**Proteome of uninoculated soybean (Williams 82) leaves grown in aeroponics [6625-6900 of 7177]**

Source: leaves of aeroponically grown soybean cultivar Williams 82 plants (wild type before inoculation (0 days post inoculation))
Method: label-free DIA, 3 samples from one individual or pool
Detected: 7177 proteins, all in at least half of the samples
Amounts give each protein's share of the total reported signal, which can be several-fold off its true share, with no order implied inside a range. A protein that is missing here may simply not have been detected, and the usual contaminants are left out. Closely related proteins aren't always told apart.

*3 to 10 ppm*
A0A0R0E8K1, Sucrose-phosphatase
A0A0R0ER54, Uncharacterized protein
A0A0R0ETV2, RanBP2-type domain-containing protein
A0A0R0F8M5, Mediator of RNA polymerase II transcription subunit 20
A0A0R0FB82, DNA replication licensing factor MCM5
A0A0R0FCH2, Cysteine protease
A0A0R0FCN7, Prokaryotic-type class I peptide chain release factors domain-containing protein
A0A0R0FD25, DWNN domain-containing protein
A0A0R0FFA2, Uncharacterized protein
A0A0R0FGH5, BCNT-C domain-containing protein
A0A0R0FHI3, Choline monooxygenase, chloroplastic
A0A0R0FIF0, glucan endo-1,3-beta-D-glucosidase
A0A0R0FKW8, ABC transporter domain-containing protein
A0A0R0FRA0, Uncharacterized protein
A0A0R0FS92, 5'-3' exoribonuclease
A0A0R0FX70, Cytochrome b-c1 complex subunit 6
A0A0R0G1S0, DNA replication licensing factor MCM6
A0A0R0G8P2, Uncharacterized protein
A0A0R0G9A6, E3 ubiquitin protein ligase
A0A0R0GDE6, YbaK/aminoacyl-tRNA synthetase-associated domain-containing protein
A0A0R0GHQ9, Rhodanese domain-containing protein
A0A0R0GJP9, Mitochondrial acidic protein MAM33
A0A0R0GRM4, Amidohydrolase 3 domain-containing protein
A0A0R0GUV2, Carbohydrate kinase PfkB domain-containing protein
A0A0R0H6R7, Magnesium transporter
A0A0R0HS89, Protein kinase domain-containing protein
A0A0R0I027, GDT1 family protein
A0A0R0I1M8, C2H2-type domain-containing protein
A0A0R0I2Q8, Arf-GAP domain-containing protein
A0A0R0I4C4, Paladin
A0A0R0I6Z8, ENT domain-containing protein
A0A0R0I8T2, Cysteine-rich receptor-like protein kinase
A0A0R0J7C6, Carboxypeptidase
A0A0R0JE20, Transcriptional regulatory protein
A0A0R0JEC8, Symplekin
A0A0R0JSK3, AAA+ ATPase domain-containing protein
A0A0R0JX61, non-specific serine/threonine protein kinase
A0A0R0K069, glucan endo-1,3-beta-D-glucosidase
A0A0R0K183, Purple acid phosphatase
A0A0R0K266, NPH3 domain-containing protein
A0A0R0K6W6, Glycosyltransferase
A0A0R0L5U9, beta-glucosidase
A0A0R0L625, Uncharacterized protein
A0A0R0L6C9, GB1/RHD3-type G domain-containing protein
A0A0R0LCG0, Kinesin-like protein
A0A368UIJ4, G-patch domain-containing protein
AAPT1, Aminoalcoholphosphotransferase
ALDH3J4, Aldehyde dehydrogenase
atpI, ATP synthase subunit a, chloroplastic
C6T2Z9, Uncharacterized protein
C6TFQ5, EF-hand domain-containing protein
C6TLG5, Phospholipid/glycerol acyltransferase domain-containing protein
CYP93A2, Cytochrome P450 93A2
DGAT2D, Diacylglycerol O-acyltransferase 2D
GLYMA_02G128900, Importin N-terminal domain-containing protein
GLYMA_02G279500, DNA/RNA-binding domain-containing protein
GLYMA_02G301200, Cellulose synthase-like protein E6
GLYMA_03G004300, Serine hydrolase FSH domain-containing protein
GLYMA_04G060400, PPM-type phosphatase domain-containing protein
GLYMA_05G197700, non-specific serine/threonine protein kinase
GLYMA_06G291300, Uncharacterized protein
GLYMA_07G000300, Uncharacterized protein
GLYMA_07G056500, Angiotensin-converting enzyme 2
GLYMA_07G121900, ABC-type xenobiotic transporter
GLYMA_07G247900, Alanyl-transfer RNA synthetases family profile domain-containing protein
GLYMA_07G255900, Dienelactone hydrolase domain-containing protein
GLYMA_08G106000, Amidase domain-containing protein
GLYMA_08G334500, Maternal effect embryo arrest 59
GLYMA_08G351900, Fe2OG dioxygenase domain-containing protein
GLYMA_09G130400, HMA domain-containing protein
GLYMA_10G120900, ubiquitinyl hydrolase 1
GLYMA_10G145400, Golgi apparatus membrane protein TVP23
GLYMA_10G182600, Glycolipid transfer protein domain-containing protein
GLYMA_10G203000, ABC transporter domain-containing protein
GLYMA_10G275400, non-specific serine/threonine protein kinase
GLYMA_11G151800, Cellulose synthase-like protein G1
GLYMA_12G026600, CID domain-containing protein
GLYMA_12G043200, phenylalanine--tRNA ligase
GLYMA_12G225500, Phytocyanin domain-containing protein
GLYMA_13G105000, Serine aminopeptidase S33 domain-containing protein
GLYMA_13G106200, ATP-dependent RNA helicase
GLYMA_13G212700, procollagen-proline 4-dioxygenase
GLYMA_13G247800, RING-type domain-containing protein
GLYMA_14G033400, RNA helicase
GLYMA_14G140900, BURP domain-containing protein
GLYMA_16G066200, Succinate dehydrogenase [ubiquinone] iron-sulfur subunit, mitochondrial
GLYMA_16G068700, Alpha-L-fucosidase
GLYMA_16G149300, Uncharacterized protein
GLYMA_17G200600, CWF21 domain-containing protein
GLYMA_18G283200, Uncharacterized protein
GLYMA_18G296500, Uncharacterized protein
GLYMA_20G003500, Isoliquiritigenin 2'-O-methyltransferase
GLYMA_20G071200, ubiquitinyl hydrolase 1
GSTF5, glutathione transferase
I1J4I7, Uncharacterized protein
I1J537, ABC transporter B family member 26, chloroplastic
I1J8H3, Peptidase A1 domain-containing protein
I1JDU5, Protein kinase domain-containing protein
I1JUL6, Cryptochrome DASH
I1JUM3, Centromere protein O
I1K193, C3HC-type domain-containing protein
I1K3K8, Mannosyl-oligosaccharide glucosidase
I1K9G2, Malic enzyme
I1KCC2, Amine oxidase
I1KCY1, t-SNARE coiled-coil homology domain-containing protein
I1KFG3, Uncharacterized protein
I1KHF7, Myb/SANT-like DNA-binding domain-containing protein
I1KJZ0, E3 ubiquitin-protein ligase
I1KL90, CNNM transmembrane domain-containing protein
I1KLE1, Vacuolar protein sorting-associated protein 28 homolog
I1KQS3, BAT2 N-terminal domain-containing protein
I1KRZ8, cyclin-dependent kinase
I1KSA2, DUF538 domain-containing protein
I1KZQ6, Rho-GAP domain-containing protein
I1KZV7, Chaperonin-like RBCX protein 1, chloroplastic
I1L3L5, Uncharacterized protein
I1L6I9, Mesoderm development candidate 2
I1LB29, Alkaline/neutral invertase
I1LE03, Dymeclin
I1LMV1, Laccase
I1LSU7, Protein kinase domain-containing protein
I1LY30, Peptidase S9 prolyl oligopeptidase catalytic domain-containing protein
I1MH26, DNA-directed RNA polymerase I subunit rpa49
I1MN40, VWFA domain-containing protein
I1MU01, Ubiquitin-like domain-containing protein
I1MVJ2, DUF1640 domain-containing protein
I1N8N4, PsbP C-terminal domain-containing protein
I1NBE9, Myb-like domain-containing protein
I1NGQ1, Uncharacterized protein
I1NIH1, Protein kinase domain-containing protein
K7KAL6, AP-3 complex subunit beta
K7KLH6, C3H1-type domain-containing protein
K7L2W8, DUF4005 domain-containing protein
K7LFC4, Pentacotripeptide-repeat region of PRORP domain-containing protein
K7M9H6, GTP cyclohydrolase II
K7MCM1, Protein kinase domain-containing protein
LOC100305421, Receptor-like serine/threonine-protein kinase
LOC100305735, Pyrrolidone-carboxylate peptidase
LOC100305969, PHD finger-like domain-containing protein 5B
LOC100306133, Lipocalin/cytosolic fatty-acid binding domain-containing protein
LOC100499875, Ribosomal protein L19
LOC100500012, Thioredoxin
LOC100500287, 2Fe-2S ferredoxin-type domain-containing protein
LOC100527822, Tubulin-specific chaperone A
LOC100775353, FAD-binding PCMH-type domain-containing protein
LOC100775460, SAM domain-containing protein
LOC100775801, RanBP2-type domain-containing protein
LOC100776752, Pectinesterase
LOC100777386, Uncharacterized protein
LOC100777452, RING-type E3 ubiquitin transferase
LOC100777906, W2 domain-containing protein
LOC100778179, Glycosyltransferase
LOC100778453, FHA domain-containing protein
LOC100779139, long-chain-alcohol oxidase
LOC100780948, Leucine-rich repeat-containing N-terminal plant-type domain-containing protein
LOC100780997, Nck-associated protein 1
LOC100781720, Bromo domain-containing protein
LOC100781736, Myosin motor domain-containing protein
LOC100781923, 11-oxo-beta-amyrin 30-oxidase
LOC100781944, non-specific serine/threonine protein kinase
LOC100782059, Cupin type-1 domain-containing protein
LOC100782166, ATP-dependent 6-phosphofructokinase
LOC100782540, SEC7 domain-containing protein
LOC100782739, peptide-methionine (S)-S-oxide reductase
LOC100783444, TATA box binding protein associated factor (TAF) histone-like fold domain-containing protein
LOC100783752, Nuclear pore complex protein NUP35
LOC100783820, COBRA-like protein
LOC100783822, Heat shock cognate 70 kDa protein
LOC100783867, NAD(P)H dehydrogenase (quinone)
LOC100783895, Homeobox domain-containing protein
LOC100784015, Disease resistance RPP13-like protein 1
LOC100784492, Nudix hydrolase domain-containing protein
LOC100784551, Sec23/Sec24 trunk domain-containing protein
LOC100784665, EF-hand domain-containing protein
LOC100784680, Large ribosomal subunit protein uL4m
LOC100785391, Carboxypeptidase
LOC100785397, Glycoside hydrolase family 19 catalytic domain-containing protein
LOC100785408, Bacterial surface antigen (D15) domain-containing protein
LOC100785741, Nuclear pore complex protein Nup85
LOC100785835, PCI domain-containing protein
LOC100785972, Mediator of RNA polymerase II transcription subunit 33A
LOC100786167, Metallo-beta-lactamase domain-containing protein
LOC100786248, Carbohydrate kinase PfkB domain-containing protein
LOC100786389, non-specific serine/threonine protein kinase
LOC100786557, Methyltransferase type 11 domain-containing protein
LOC100786623, XS domain-containing protein
LOC100786683, BAG domain-containing protein
LOC100787866, FAS1 domain-containing protein
LOC100788365, Dynamin-type G domain-containing protein
LOC100788720, CTP synthase
LOC100788777, TATA box binding protein associated factor (TAF) histone-like fold domain-containing protein
LOC100788817, Conserved oligomeric Golgi complex subunit 1
LOC100789323, RNA helicase
LOC100790514, Transmembrane protein
LOC100790609, chitinase
LOC100790680, MI domain-containing protein
LOC100790700, Beta-hexosaminidase
LOC100791547, IST1-like protein
LOC100791852, DUF632 domain-containing protein
LOC100791976, Major facilitator superfamily (MFS) profile domain-containing protein
LOC100792258, Uridine kinase
LOC100792620, Pyridine nucleotide-disulfide oxidoreductase domain-containing protein 2
LOC100792892, WW domain-binding protein 11
LOC100793111, Methyltransferase type 11 domain-containing protein
LOC100794036, Glycosyl hydrolase family 32 N-terminal domain-containing protein
LOC100794117, Uncharacterized protein
LOC100794395, sphinganine-1-phosphate aldolase
LOC100794675, RRM domain-containing protein
LOC100794780, CCT-beta
LOC100795330, Peroxisomal adenine nucleotide carrier 1
LOC100795336, RRM domain-containing protein
LOC100795926, Long-chain-fatty-acid--CoA ligase
LOC100796197, Cellulose synthase-like protein H1
LOC100796490, NADH:ubiquinone reductase (non-electrogenic)
LOC100796923, Zeta toxin domain-containing protein
LOC100797885, Golgi SNAP receptor complex member 1
LOC100798761, Histone deacetylation protein Rxt3
LOC100799127, Peptidase M48 domain-containing protein
LOC100799568, Cyclic phosphodiesterase
LOC100800305, Pathogen-related protein
LOC100800714, BEACH-type PH domain-containing protein
LOC100801209, phosphoribosylaminoimidazolesuccinocarboxamide synthase
LOC100801808, Mitogen-activated protein kinase
LOC100802801, AB hydrolase-1 domain-containing protein
LOC100802872, Protein kinase domain-containing protein
LOC100802973, Large ribosomal subunit protein uL1c
LOC100803704, Cysteine proteinase
LOC100804301, Fe2OG dioxygenase domain-containing protein
LOC100804392, Nudix hydrolase domain-containing protein
LOC100804820, Myosin-17-like
LOC100804946, Uncharacterized protein
LOC100805158, Transmembrane 9 superfamily member
LOC100805159, MSP domain-containing protein
LOC100805163, 2'-phosphotransferase
LOC100805776, Fatty acyl-CoA reductase
LOC100805860, aspartate kinase
LOC100806298, Rieske domain-containing protein
LOC100806731, Vacuolar protein sorting-associated protein 62
LOC100807069, Serine/threonine-protein phosphatase
LOC100808811, DNA/pantothenate metabolism flavoprotein C-terminal domain-containing protein
LOC100808872, Uncharacterized protein
LOC100808911, FAD synthase
LOC100809739, Uncharacterized protein
LOC100809859, AB hydrolase-1 domain-containing protein
LOC100809882, Uncharacterized protein
LOC100810465, AB hydrolase-1 domain-containing protein
LOC100810758, Calcium-transporting ATPase
LOC100811033, Uncharacterized protein
LOC100811080, Cytochrome P450 98A2
LOC100811468, ABC-type xenobiotic transporter
LOC100811639, DNA replication licensing factor MCM7
LOC100812160, RING-type E3 ubiquitin transferase
LOC100812565, UDP-glucose 4-epimerase
LOC100812862, Uncharacterized protein
LOC100813343, eRF1 domain-containing protein
LOC100813613, Import inner membrane translocase subunit
LOC100813702, RRM domain-containing protein
LOC100813786, RING-type E3 ubiquitin transferase
LOC100814097, Uncharacterized protein
LOC100814281, Protein FAR1-RELATED SEQUENCE
LOC100814304, Uncharacterized protein
LOC100814368, Pectate lyase
LOC100814907, TCP domain-containing protein
LOC100814953, Metal-nicotianamine transporter YSL7
LOC100815884, Protein RETICULATA-RELATED 3, chloroplastic
LOC100816982, polyribonucleotide nucleotidyltransferase
LOC100818117, Clathrin light chain
LOC100818985, Trans-cinnamate 4-monooxygenase
LOC100819968, Transcription factor
LOC100820310, Fe2OG dioxygenase domain-containing protein
LOC102665546, galactinol--sucrose galactosyltransferase
LOC547872, Peroxidase
PHYB, Phytochrome B
PNC1, Peroxisomal adenine nucleotide carrier 1
SGF14n, SGF14n
XTH1, Xyloglucan endotransglucosylase/hydrolase 1